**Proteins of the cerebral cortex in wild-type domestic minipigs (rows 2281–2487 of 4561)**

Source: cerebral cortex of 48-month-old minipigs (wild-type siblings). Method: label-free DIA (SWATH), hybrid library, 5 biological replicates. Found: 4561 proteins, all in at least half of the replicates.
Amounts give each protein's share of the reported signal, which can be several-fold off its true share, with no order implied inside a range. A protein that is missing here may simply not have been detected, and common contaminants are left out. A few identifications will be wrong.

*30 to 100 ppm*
A0A287B522, Laminin G domain-containing protein
A0A4X1W843, LDL receptor related protein 1
A0A8W4FNF1, Tankyrase 1-binding protein C-terminal domain-containing protein
AGAP3, Arf-GAP with GTPase, ANK repeat and PH domain-containing protein 3
ANP32B, Acidic leucine-rich nuclear phosphoprotein 32 family member
ARL8B, ADP-ribosylation factor-like protein 8B
BCAR1, Breast cancer anti-estrogen resistance protein 1
BPGM, Phosphoglycerate mutase
BRINP1, BMP/retinoic acid-inducible neural-specific protein 1
CCDC92, Coiled-coil domain containing 92
CCDC93, Coiled-coil domain-containing protein 93
CCNY, Cyclin Y
CHGA, Chromogranin-A
CHMP3, Charged multivesicular body protein 3
CHMP5, Charged multivesicular body protein 5
CNTFR, Ciliary neurotrophic factor receptor subunit alpha
COASY, Bifunctional coenzyme A synthase
COQ6, Ubiquinone biosynthesis monooxygenase COQ6, mitochondrial
CPT2, Carnitine O-palmitoyltransferase 2, mitochondrial
CRABP1, Cellular retinoic acid-binding protein 1
CSTF2, Cleavage stimulation factor subunit 2
CTH, Cystathionine gamma-lyase
DAZAP1, DAZ-associated protein 1
DCTN5, Dynactin subunit 5
DMD, Dystrophin
DNAL1, Dynein axonemal light chain 1
DOCK3, Dedicator of cytokinesis 3
DTX3, E3 ubiquitin-protein ligase
ECH1, Delta(3,5)-Delta(2,4)-dienoyl-CoA isomerase, mitochondrial
EIF4A1, RNA helicase
EPHB2, Ephrin type-B receptor 2
ERGIC1, Endoplasmic reticulum-Golgi intermediate compartment protein
ESYT1, Extended synaptotagmin-1
EWS, RNA-binding protein EWS
FAM98B, Family with sequence similarity 98 member B
FBXO6, F-box protein 6
FECH, Ferrochelatase
GCA, Grancalcin
GGA1, ADP-ribosylation factor-binding protein GGA1 isoform 1
GMPR, GMP reductase
GPC1, Glypican-1
GPCPD1, Glycerophosphocholine phosphodiesterase GPCPD1
HACD3, Very-long-chain (3R)-3-hydroxyacyl-CoA dehydratase
HCFC1, Host cell factor 1
HLCS, Holocarboxylase synthetase
HOOK3, Protein Hook homolog 3
HSD17B8, (3R)-3-hydroxyacyl-CoA dehydrogenase
ILK, Scaffold protein ILK
INHCA, Inhibitor of carbonic anhydrase
ITPKA, Kinase
KATNB1, Katanin p80 WD40 repeat-containing subunit B1
KIFBP, KIF-binding protein
LMTK3, non-specific serine/threonine protein kinase
LOC100153094, glutathione transferase
LRRFIP2, Leucine-rich repeat flightless-interacting protein 2
LRSAM1, Leucine rich repeat and sterile alpha motif containing 1
LSM8, U6 snRNA-associated Sm-like protein LSm8
LYSMD1, LysM and putative peptidoglycan-binding domain-containing protein 1
MAP2K6, mitogen-activated protein kinase kinase
MAP6D1, MAP6 domain containing 1
MAP7D2, MAP7 domain containing 2
MECP2, Methyl-CpG-binding protein 2
MIA3, Transport and Golgi organization protein 1 homolog
MRI1, Methylthioribose-1-phosphate isomerase
MTMR12, Myotubularin-related protein 12
NACAD, NAC alpha domain containing
NIBAN2, Niban apoptosis regulator 2
NOVA2, NOVA alternative splicing regulator 2
NT5C2, Cytosolic purine 5'-nucleotidase
NUDCD3, NudC domain-containing protein 3
OSBPL8, Oxysterol-binding protein
PABPN1, Polyadenylate-binding protein 2
PAIP1, Polyadenylate-binding protein-interacting protein 1
PBLD, Phenazine biosynthesis like protein domain containing
PCYOX1L, Prenylcysteine oxidase 1 like
PDCL3, Phosducin-like protein 3
PEF1, Peflin
PEX19, Peroxisomal biogenesis factor 19
PLCL1, Phosphoinositide phospholipase C
PPP1R2, Protein phosphatase 1 regulatory inhibitor subunit 2
PYM1, PYM homolog 1, exon junction complex associated factor
RAB11A, Ras-related protein Rab-11A
RAB4A, Ras-related protein Rab-4
RAB5B, RAB5B, member RAS onco family
RABGEF1, Rab5 GDP/GTP exchange factor
RANBP3, Ran-binding protein 3
RASGRF2, Ras protein specific guanine nucleotide releasing factor 2
RBKS, Ribokinase
RBX1, E3 ubiquitin-protein ligase RBX1
RCAN1, Calcipressin-1
RIMS3, Regulating synaptic membrane exocytosis 3
RMDN1, Regulator of microtubule dynamics protein 1
RMDN3, Regulator of microtubule dynamics protein 3
RNF214, Ring finger protein 214
RNMT, mRNA cap guanine-N(7) methyltransferase
RPL36, 60S ribosomal protein L36
SEC13, Protein SEC13 homolog
SGSM1, Small G protein signaling modulator 1
SLC9A6, Sodium/hydrogen exchanger
SMCHD1, Structural maintenance of chromosomes flexible hinge domain-containing protein 1
SNX30, Sorting nexin-30
SRP72, Signal recognition particle subunit SRP72
SRPK2, SRSF protein kinase 2
SRPRB, Signal recognition particle receptor subunit beta
SRRT, Serrate RNA effector molecule homolog
TBC1D24, TBC1 domain family member 24
TMEM43, Transmembrane protein 43
TMEM65, Transmembrane protein 65
TNPO3, Transportin 3
TRA2B, Transformer-2 protein homolog beta
U2AF2, Splicing factor U2AF subunit
UBE2Z, Ubiquitin-conjugating enzyme E2 Z
UBE4A, Ubiquitin conjugation factor E4
VPS18, Vacuolar protein sorting-associated protein 18 homolog
WDFY1, WD repeat and FYVE domain-containing protein 1
ZC2HC1A, Zinc finger C2HC domain-containing protein 1A
ZYX, Zyxin

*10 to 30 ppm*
ACSS1, Acetyl-coenzyme A synthetase
ALS2, Alsin
ARHGAP26, Rho GTPase-activating protein 26
ARPC1B, Actin-related protein 2/3 complex subunit
ASNS, Asparagine synthetase [glutamine-hydrolyzing]
BCLAF1, BCL2 associated transcription factor 1
BNIP1, BCL2 interacting protein 1
BROX, BRO1 domain-containing protein BROX
C3, Complement C3
CACNB3, Voltage-dependent L-type calcium channel subunit beta-3
CAPN5, Calpain-5
CBR4, 3-oxoacyl-[acyl-carrier-protein] reductase
CDC5L, Cell division cycle 5 like
CIRBP, Cold-inducible RNA-binding protein
CLUH, Clustered mitochondria protein homolog
COA3, Cytochrome c oxidase assembly factor 3
CPNE2, Copine-2
CPSF6, Cleavage and polyadenylation specificity factor subunit 6
CREG1, Cellular repressor of E1A stimulateds 1
CSDC2, Cold shock domain containing C2
CYGB, Cytoglobin
DGKB, Diacylglycerol kinase
DGKE, Diacylglycerol kinase
DKK3, Dickkopf-related protein 3
DPH5, diphthine methyl ester synthase
EIF2A, Eukaryotic translation initiation factor 2A
EIF4A3, Eukaryotic initiation factor 4A-III
EMC1, ER membrane protein complex subunit 1
ENDOD1, Endonuclease domain containing 1
ERLIN2, Erlin
ESYT2, Extended synaptotagmin-2
F1RSR1
FAM107B, Family with sequence similarity 107 member B
FAM120B, Constitutive coactivator of peroxisome proliferator-activated receptor gamma
FAM169A, Family with sequence similarity 169 member A
FXYD6, FXYD domain-containing ion transport regulator
GCSH, Glycine cleavage system H protein
GDPD1, Glycerophosphodiester phosphodiesterase domain containing 1
GMPPB, mannose-1-phosphate guanylyltransferase
HABP4, Hyaluronan binding protein 4
INPP1, Inositol polyphosphate 1-phosphatase
ISCA2, Iron-sulfur cluster assembly 2 homolog, mitochondrial
ITSN2, Intersectin 2
LANCL3, LanC-like protein 3
LMO7, LIM domain 7
LPCAT4, Lysophosphatidylcholine acyltransferase 4
LRRC59, Leucine-rich repeat-containing protein 59
LYRM4, LYR motif containing 4
MAGI1, Membrane-associated guanylate kinase, WW and PDZ domain-containing protein 1
MCRIP1, MAPK regulated corepressor interacting protein 1
MMS19, MMS19 nucleotide excision repair protein
MOB2, MOB kinase activator 2
MT-ATP6, ATP synthase F(0) complex subunit a
MTCH1, Mitochondrial carrier homolog 1
MTMR2, Phosphatidylinositol-3,5-bisphosphate 3-phosphatase MTMR2
NEBL, Nebulette
NPC2, NPC intracellular cholesterol transporter 2
NUDT9, Nudix hydrolase 9
NUMB, Protein numb homolog
PDE12, 2',5'-phosphodiesterase 12
PICK1, PRKCA-binding protein
PIK3R1, Phosphatidylinositol 3-kinase regulatory subunit alpha isoform 2
PIK3R4, Phosphoinositide 3-kinase regulatory subunit 4
PLEKHA2, Pleckstrin homology domain containing A2
PMPCA, Mitochondrial-processing peptidase subunit alpha
PPFIA2, PTPRF interacting protein alpha 2
PPIL3, Peptidyl-prolyl cis-trans isomerase
PREX1, Phosphatidylinositol 3,4,5-trisphosphate-dependent Rac exchanger 1 protein
PRMT8, type I protein arginine methyltransferase
PTEN, Phosphatidylinositol 3,4,5-trisphosphate 3-phosphatase and dual-specificity protein phosphatase PTEN
REPS1, RALBP1 associated Eps domain containing 1
REPS2, RALBP1 associated Eps domain containing 2
RPL29, Large ribosomal subunit protein eL29
RPS15, Small ribosomal subunit protein uS19
RPS6KA5, Ribosomal protein S6 kinase alpha-5
RRBP1, Ribosome-binding protein 1
SAR1A, Small COPII coat GTPase SAR1A
SCRN2, Secernin-2
SERPINB9, Serpin peptidase inhibitor, clade B (ovalbumin), member 9
SF3A1, Splicing factor 3a subunit 1
SLC10A3, Ubiquitin-like protein 4A
TECR, Trans-2,3-enoyl-CoA reductase
TGM2, Protein-glutamine gamma-glutamyltransferase 2
TNPO2, Transportin 2
TSC2, Tuberin
UAP1L1, UDP-N-acetylhexosamine pyrophosphorylase-like protein 1
VPS13C, Vacuolar protein sorting 13 homolog C
VPS26C, Vacuolar protein sorting-associated protein 26C
WDR91, WD repeat-containing protein 91
WIPI2, WD repeat domain phosphoinositide-interacting protein 2